Homo sapiens PXDC1, PX domain-containing protein 1

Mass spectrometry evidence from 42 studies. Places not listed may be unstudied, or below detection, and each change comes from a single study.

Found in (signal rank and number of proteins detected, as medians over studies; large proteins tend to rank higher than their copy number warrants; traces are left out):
IMR-90 cells	#1700 of 7500 (1 study)
dermal fibroblasts	#2400 of 7100 (2 studies, 1900 to 2800)
skin fibroblasts	#3100 of 7300 (2 studies, 3000 to 3200)
jejunal enterocytes	#3100 of 6200 (1 study)
pancreas	#3200 of 6200 (1 study)
osteoblasts	#3500 of 7100 (1 study)
mesangial cells	#3400 of 6800 (1 study)
hepatic stellate cells	#3500 of 6400 (1 study)
articular chondrocytes	#3800 of 7200 (1 study)
foreskin fibroblasts	#4300 of 8800 (1 study)
iPSC-derived macrophages	#4400 of 9100 (1 study)
blood outgrowth endothelial cells	#4300 of 8300 (1 study)
jejunal mucosa	#3800 of 6400 (1 study)
synovial membrane	#3900 of 7000 (1 study)
aortic smooth muscle cells	#3500 of 5300 (1 study)
SH-SY5Y cells	#4400 of 8400 (1 study)
NCI-H1568 cells	#4300 of 7200 (1 study)
liver spheroids	#3900 of 5900 (1 study)
thoracic aorta	#4200 of 6800 (1 study)
iPSC-derived microglia	#4200 of 6700 (2 studies, 4000 to 4400)
cardiac endothelial cells	#4800 of 8400 (1 study)
osteosarcoma cells	#4400 of 7100 (1 study)
bone marrow mesenchymal stem cells	#4700 of 7100 (1 study)
liver endothelial cells	#5100 of 8400 (1 study)
lung endothelial cells	#5300 of 8500 (1 study)
brain endothelial cells	#5600 of 8500 (1 study)
embryoid bodies	#5700 of 8900 (1 study)
aortic endothelial cells	#5600 of 8600 (1 study)
kidney tubular epithelial cells	#5900 of 9200 (1 study)
HUVEC	#5800 of 8900 (2 studies, 5500 to 6000)
kidney endothelial cells	#5700 of 8500 (1 study)

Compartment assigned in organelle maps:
cytosol	NCI-H1568 cells

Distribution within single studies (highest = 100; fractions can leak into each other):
HCC1187 cells 100, SK-BR-3 cells 95, BT-549 cells 91, HCC1954 cells 84, down to MCF7 cells 31
MDA-MB-157 cells 100, BT-20 cells 75, SUM149PT cells 54, HCC38 cells 48, down to MCF7 cells 17
foreskin fibroblasts 100, embryoid bodies 51, embryonic stem cells 26

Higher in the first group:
cultured human cells; covalent PIN1 inhibitor CL41 vs DMSO: 1.3-fold (n=2)
cultured human cells; covalent PIN1 inhibitor CL74 vs DMSO: 1.4-fold (n=2)
embryoid bodies differentiated from human HS980 embryonic stem cells vs human HS980 embryonic stem cells; embryoid body differentiation vs undifferentiated stem cells: 1.8-fold (n=3)
human HEK293 cells; ATP5F1B knockout vs wild type: 1.6-fold (n=3)
human HFFF-TERT fibroblasts; MG132 (from 2 h after infection) vs no MG132, in vaccinia virus infection at 12 h: 1.8-fold (n=3)
human HT-1080 fibrosarcoma cells; elesclomol with CuCl2 vs vehicle (DMSO): 1.6-fold (n=3)
H9 human embryonic stem cells differentiating into induced neurons by NGN2 induction; day 2 vs day 0 of neuronal differentiation: 2.8-fold (n=2)
H9 human embryonic stem cells differentiating into induced neurons by NGN2 induction; day 4 vs day 0 of neuronal differentiation: 3.4-fold (n=2)
H9 human embryonic stem cells differentiating into induced neurons by NGN2 induction; day 6 vs day 0 of neuronal differentiation: 4-fold (n=2)
H9 human embryonic stem cells differentiating into induced neurons by NGN2 induction; day 8 vs day 0 of neuronal differentiation: 4.4-fold (n=2); this study has 2 more such comparisons
human NCI-H1944 lung adenocarcinoma cells; IFN-γ (24 h) vs no IFN-γ, both with negative control siRNA: 1.4-fold (n=3)
human NCI-H1944 lung adenocarcinoma cells; IFN-γ (48 h) vs no IFN-γ, both with negative control siRNA: 1.5-fold (n=3)
human PANC-1 pancreatic cancer cells; RMC-7977 (168 h) vs DMSO: 2.2-fold (n=3)

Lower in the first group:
human 22Rv1 prostate cancer cells vs human RWPE-1 benign prostate epithelial cells; 22Rv1 prostate cancer cells vs benign RWPE-1 cells, both in MEM: 2.1-fold (n=3)
adrenal gland tissue from children; adrenocortical tumour vs normal adrenal tissue: 1.5-fold (n=32)
human HEK293T cells; miR-34a vs negative control siRNA: 1.4-fold (n=5)
human HEK293T cells; abasic-modified miR-34a vs negative control siRNA: 1.3-fold (n=5)
human HMC3 microglial cells; Torin2 (24 h) vs DMSO: 1.8-fold (n=3)
human induced pluripotent stem cells 201B7 vs human dermal fibroblasts HDF1388 in culture; iPSC 201B7 vs parental dermal fibroblasts: quantified only in Fibroblasts (n=3)
primary human myotubes differentiated in culture from skeletal muscle myoblasts in serum-free medium; IGF1 supplementation vs none, day 8 of differentiation: 2.4-fold (n=4)
primary human hepatocytes in culture; diclofenac (6 h) vs untreated: 2.6-fold (n=3)
tissue-engineered human veins; reconditioning with whole blood vs decellularized: 1.4-fold (n=15)

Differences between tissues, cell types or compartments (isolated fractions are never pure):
Homo sapiens; blood outgrowth endothelial cells vs umbilical vein endothelial cells, both untreated: 1.9-fold higher (n=3)
Homo sapiens; foreskin fibroblasts vs HS980 embryonic stem cells: 3.6-fold higher (n=3)

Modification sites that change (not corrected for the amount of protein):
S150 phosphorylation (Q5TGL8): human ML-1 cells; 10% serum (10 min) vs untreated: 6.8-fold lower (n=4)
S150 phosphorylation (Q5TGL8): human retinal pigment epithelial cells; okadaic acid vs untreated: 1.3-fold lower (n=3)
S150 phosphorylation (Q5TGL8): human RPE1 epithelial cells; DYRK1B-SFB overexpression (doxycycline, 36 h) vs DYRK1B control line: 2.2-fold lower (n=2)
S150 phosphorylation (Q5TGL8): human RPE-1 retinal pigment epithelial cells; DYRK1A(WT)-SFB overexpression vs parental: 1.4-fold lower (n=4)
S150 phosphorylation (Q5TGL8): human RPE-1 retinal pigment epithelial cells; kinase-dead DYRK1A(K188R)-SFB vs wild-type DYRK1A-SFB overexpression: 1.6-fold higher (n=4)